# Small molecules identified in raw pineapple fruit (Ananas comosus)

Raw pineapple fruit was extracted with ethanol and analysed by reversed-phase liquid chromatography with tandem mass spectrometry in positive ion mode. Compounds were named by matching their fragmentation spectra against reference libraries, so only a small share of the fruit's metabolites can be named.

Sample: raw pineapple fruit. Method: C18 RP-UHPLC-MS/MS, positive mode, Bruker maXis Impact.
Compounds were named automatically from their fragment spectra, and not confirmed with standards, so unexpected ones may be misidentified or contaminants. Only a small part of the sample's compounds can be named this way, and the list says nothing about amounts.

• Diferuloylspermidine
• Feruloylputrescine
• Phenylalanine
• Sinapic acid
• Tryptophan
• Tyrosine

Besides aromatic amino acids, the names include hydroxycinnamic acid derivatives: free sinapic acid and ferulic acid conjugated to the polyamines putrescine and spermidine. Such phenolamides are common plant secondary metabolites.